Caenorhabditis elegans ugt-5, UDP-glucuronosyltransferase

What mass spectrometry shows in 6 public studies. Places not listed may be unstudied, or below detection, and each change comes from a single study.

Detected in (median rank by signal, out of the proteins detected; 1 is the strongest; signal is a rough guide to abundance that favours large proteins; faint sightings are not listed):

- intestine  rank 990 of 1800 (1 study)
- young adult  rank 2900 of 5200 (2 studies, 2600 to 3300)
- whole organism  rank 3400 of 5300 (1 study)

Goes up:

- daf-2(e1370) vs wild type, both at day 15 of adulthood — whole adult C. elegans worms — quantified only in daf-2 day 15 (n=4)

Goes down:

- UV-B (60 mJ/cm2, 6 h) vs mock treatment — whole L1 larvae of Caenorhabditis elegans (wild type N2) — 1.5-fold (n=5)

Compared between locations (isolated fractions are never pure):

- gonad vs intestine, tissue pooled from five worms — Caenorhabditis elegans — quantified only in intestine, 5 worms (n=4)
- gonad vs intestine — Caenorhabditis elegans — quantified only in intestine (n=3)